## Saccharomyces cerevisiae ATG42, Vacuolar serine-type carboxypeptidase ATG42

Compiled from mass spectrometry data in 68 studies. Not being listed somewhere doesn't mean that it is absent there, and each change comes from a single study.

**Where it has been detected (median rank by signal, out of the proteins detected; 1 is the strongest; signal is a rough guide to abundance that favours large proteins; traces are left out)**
  colonies [no. 1200 of 2500 (1 study)]
  meiotic cells [no. 1200 of 2600 (1 study)]
  cultured cells [no. 1500 of 3300 (59 studies, middle half 1100 to 1800)]

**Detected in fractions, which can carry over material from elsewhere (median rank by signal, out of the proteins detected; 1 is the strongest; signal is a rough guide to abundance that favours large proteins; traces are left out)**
  cultured cells, vacuoles [no. 180 of 2000 (2 studies, 42 to 320)]
  cultured cells, vacuolar membrane [no. 240 of 2600 (1 study)]
  cultured cells, mitochondria [no. 640 of 2800 (1 study)]

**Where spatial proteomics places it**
  vacuole [yeast cells]

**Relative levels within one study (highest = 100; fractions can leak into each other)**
  fractions of cultured cells: ER membranes, Rtn1 immunoisolation 100, whole 55, crude membranes 52, carbonate-washed membranes 29
  fractions of cultured cells: 6,000 g pellet 100, 3,000 g pellet 69, 1,000 g pellet 68, 12,000 g pellet 59, down to cytosol 32

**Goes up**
  tunicamycin (4 h) vs untreated — wild-type Saccharomyces cerevisiae cells grown in SCD medium — 3.9× (n=4)
  rpn4 deletion vs wild type, both untreated — wild-type Saccharomyces cerevisiae cells grown in SCD medium — 1.7× (n=4)
  tunicamycin (4 h) vs untreated, in rpn4 deletion cells — wild-type Saccharomyces cerevisiae cells grown in SCD medium — 2.5× (n=4)
  42 °C for 30 min then recovery at 25 °C vs 25 °C — soluble fraction of Saccharomyces cerevisiae cultures — 2.5× (n=3)
  NatB catalytic subunit (naa20) knockout vs wild type, both in synthetic complete medium at 30 °C — BY4741 yeast cells — 1.7× (n=4)
  NatA knockout vs wild type, both grown on glycerol — BY4741 yeast cells — 1.8× (n=3)
  ups1Δ vs wild type — Saccharomyces cerevisiae cells grown in synthetic complete glucose medium — 1.8× (n=4)
  42 °C for 60 min vs 25 °C, wild type — Saccharomyces cerevisiae cells — 2.9× (n=3)
  5 h vs 0 h in sporulation medium — diploid SK1 budding yeast cells — 1.6× (n=3)
  10 h vs 0 h in sporulation medium — diploid SK1 budding yeast cells — 2× (n=3)
  41°C for 4 h vs 25°C, in wild-type — Saccharomyces cerevisiae BY4741 cells grown in YPD — 2.5× (n=3)
  2 h glycerol at 37°C vs glucose, wild type — Saccharomyces cerevisiae BY4741 cells — 1.7× (n=4)
  2 ug/ml tunicamycin (3 h) vs untreated — whole-cell homogenate of Saccharomyces cerevisiae (strain SSY122) cells grown in SCD medium — 2.4× (n=3)
  ethanol vs glucose as carbon source, wild type — Saccharomyces cerevisiae cells — 3.1× (n=4)

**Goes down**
  Hsf1 depletion with Msn2/Msn4 deletion vs wild type, at 42 °C for 60 min — Saccharomyces cerevisiae cells — 3.9× (n=3)
  2 h recovery vs YPE growth, wild type — Saccharomyces cerevisiae cells — 2.1× (n=3)
  PMR1 deletion vs wild type — Saccharomyces cerevisiae cells grown on synthetic minimal glucose medium for 24 h — 1.3× (n=3)
  atg13 deletion vs wild type, both under nitrogen starvation — Saccharomyces cerevisiae W303-derived yeast cells — 1.9× (n=3)
  atg13 pho81 double deletion vs wild type, both under nitrogen starvation — Saccharomyces cerevisiae W303-derived yeast cells — 1.7× (n=3)
  oleate vs glucose as carbon source — whole cells of Saccharomyces cerevisiae strain BY4741 — 1.5× (n=4)